## Proteome of Arabidopsis thaliana var1-1 (FtsH5) mutant versus wild-type seedlings at 22 °C

FtsH5, encoded by VAR1, is a subunit of the ATP-dependent zinc metalloprotease complex in the thylakoid membrane. This complex degrades damaged photosystem II D1 protein and other chloroplast proteins. Whole 11-day-old seedlings of the var1-1 mutant and wild-type Col-0 were compared, both grown at a normal temperature of 22 °C, where var1 plants grow without the albino phenotype they show in the cold.

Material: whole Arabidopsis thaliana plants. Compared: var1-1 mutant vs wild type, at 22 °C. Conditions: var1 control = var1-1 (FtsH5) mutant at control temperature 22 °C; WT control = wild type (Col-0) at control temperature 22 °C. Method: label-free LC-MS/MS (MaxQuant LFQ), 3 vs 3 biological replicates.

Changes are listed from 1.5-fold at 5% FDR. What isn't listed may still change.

Of 3525 proteins tested, 15 were higher and 44 lower in “var1 control” than in “WT control”.

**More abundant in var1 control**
ESM1 (GDSL esterase/lipase ESM1) [Q9LJG3]: 3.5x, 3/3 agree
RD19C (Probable cysteine protease RD19C) [Q9SUL1]: 3.5x, 3/3 agree
RD19A (Cysteine protease RD19A) [P43296]: 2.9x, 3/3 agree
RH5 (DEAD-box ATP-dependent RNA helicase 5) [Q9C551]: 2.5x, 3/3 agree
HSP70-4 (Heat shock 70 kDa protein 4) [Q9LHA8]: 2.2x, 3/3 agree
At5g18400 (Anamorsin homolog) [Q8L7Z3]: 2.2x, 3/3 agree
KTI4 (Kunitz trypsin inhibitor 4) [Q8RXD5]: 1.8x, 3/3 agree
RPL34B (Large ribosomal subunit protein eL34y) [Q9FE65]: 1.8x, 3/3 agree
ALY3 (THO complex subunit 4C) [Q94EH8]: 1.7x, 3/3 agree
PME44 (Probable pectinesterase/pectinesterase inhibitor 44) [Q9SMY7]: 1.7x, 3/3 agree
UCRY (Cytochrome b-c1 complex subunit 10, mitochondrial) [Q94K78]: 1.6x, 3/3 agree
APA1 (Aspartic proteinase A1) [O65390]: 1.6x, 3/3 agree
F18O21_250 (Potassium transporter) [Q9LYL4]: 1.5x, 3/3 agree
At5g19860 (At5g19860) [Q7XA63]: 1.5x, 3/3 agree
F26K24.7 (F26K24.7 protein) [Q9SF20]: 1.5x, 3/3 agree

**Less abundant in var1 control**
LOX2 (Lipoxygenase 2, chloroplastic) [P38418]: 37x, 3/3 agree
NTRC (NADPH-dependent thioredoxin reductase 3) [O22229]: 8.6x, 3/3 agree
At4g10060 (Non-lysosomal glucosylceramidase) [F4JLJ2]: 4.9x, 2/2 agree
FTSH5 (ATP-dependent zinc metalloprotease FTSH 5, chloroplastic) [Q9FH02]: 4.8x, 3/3 agree
SPS1 (Sucrose-phosphate synthase 1) [Q94BT0]: 4.5x, 3/3 agree
BSL2/BSL3 (Serine/threonine-protein phosphatase BSL2) [Q9SJF0]: 3.1x, 3/3 agree
HOP3 (Hsp70-Hsp90 organizing protein 3) [Q9STH1]: 3x, 2/2 agree
FKBP19 (Peptidyl-prolyl cis-trans isomerase FKBP19, chloroplastic) [Q9LYR5]: 2.7x, 3/3 agree
RPP2D (Large ribosomal subunit protein P2w) [Q9LXM8]: 2.6x, 2/2 agree
At5g35170 (Adenylate kinase 5, chloroplastic) [Q8VYL1]: 2.6x, 3/3 agree
FTSH2 (ATP-dependent zinc metalloprotease FTSH 2, chloroplastic) [O80860]: 2.5x, 3/3 agree
HISN4 (Imidazole glycerol phosphate synthase hisHF, chloroplastic) [Q9SZ30]: 2.4x, 3/3 agree
At5g13980 (Probable alpha-mannosidase At5g13980) [Q8LPJ3]: 2.4x, 3/3 agree
FTSH8 (ATP-dependent zinc metalloprotease FTSH 8, chloroplastic) [Q8W585]: 2.4x, 3/3 agree
SPS4 (Sucrose-phosphate synthase 4) [F4JLK2]: 2.3x, 3/3 agree
MLP43 (MLP-like protein 43) [Q9SSK5]: 2.2x, 3/3 agree
MLP328 (MLP-like protein 328) [Q9ZVF3]: 2.2x, 3/3 agree
AOC2 (Allene oxide cyclase 2, chloroplastic) [Q9LS02]: 2.2x, 3/3 agree
BGLU18 (Beta-D-glucopyranosyl abscisate beta-glucosidase) [Q9SE50]: 2.2x, 3/3 agree
At1g67280 (Probable lactoylglutathione lyase, chloroplastic) [Q8W593]: 2x, 3/3 agree
At1g23130 (At1g23130/T26J12_10) [O49304]: 1.9x, 3/3 agree
BGAL1 (Beta-galactosidase 1) [Q9SCW1]: 1.9x, 3/3 agree
TGG2 (Myrosinase 2) [Q9C5C2]: 1.9x, 3/3 agree
OSCA1 (Hyperosmolality-gated Ca2+ permeable channel 1.1) [Q9XEA1]: 1.8x, 3/3 agree
FER1 (Ferritin-1, chloroplastic) [Q39101]: 1.8x, 3/3 agree
PATL1 (Patellin-1) [Q56WK6]: 1.8x, 3/3 agree
ALDH5F1 (Succinate-semialdehyde dehydrogenase, mitochondrial) [Q9SAK4]: 1.8x, 3/3 agree
NAI2 (TSA1-like protein) [Q9LSB4]: 1.8x, 3/3 agree
PAP2 (Probable plastid-lipid-associated protein 2, chloroplastic) [O49629]: 1.7x, 3/3 agree
FER3 (Ferritin-3, chloroplastic) [Q9LYN2]: 1.7x, 3/3 agree
TLL1 (Triacylglycerol lipase-like 1) [A0A1P8AVY3]: 1.7x, 3/3 agree
CBSX2 (CBS domain-containing protein CBSX2, chloroplastic) [Q9C5D0]: 1.7x, 3/3 agree
UGT73B1 (UDP-glycosyltransferase 73B1) [Q8VZE9]: 1.7x, 3/3 agree
At3g16530 (Lectin-like protein At3g16530) [Q9LK72]: 1.7x, 3/3 agree
At4g23670 (AT4G23670 protein) [Q9SUR0]: 1.6x, 3/3 agree
MNJ8.18 (AT5g37360/MNJ8_150) [Q93Z11]: 1.6x, 3/3 agree
THF1 (Protein THYLAKOID FORMATION 1, chloroplastic) [Q9SKT0]: 1.6x, 3/3 agree
PER22 (Peroxidase 22) [P24102]: 1.5x, 3/3 agree
CAT3 (Catalase-3) [Q42547]: 1.5x, 3/3 agree
At1g78850 (EP1-like glycoprotein 3) [Q9ZVA4]: 1.5x, 3/3 agree
CSP41A (Chloroplast stem-loop binding protein of 41 kDa a, chloroplastic) [Q9LYA9]: 1.5x, 3/3 agree
TGG1 (Myrosinase 1) [P37702]: 1.5x, 3/3 agree
PSAF (Photosystem I reaction center subunit III, chloroplastic) [Q9SHE8]: 1.5x, 3/3 agree
OEP161 (Outer envelope pore protein 16-1, chloroplastic) [Q9ZV24]: 1.5x, 3/3 agree

FtsH5 itself is much lower in the mutant. Its complex partners FtsH2 and FtsH8 are also reduced, which fits the idea that subunits of the heteromeric FtsH complex are less stable when one of them is missing. Jasmonate biosynthesis enzymes are lower as well, lipoxygenase 2 strongly and allene oxide cyclase 2 to a lesser degree.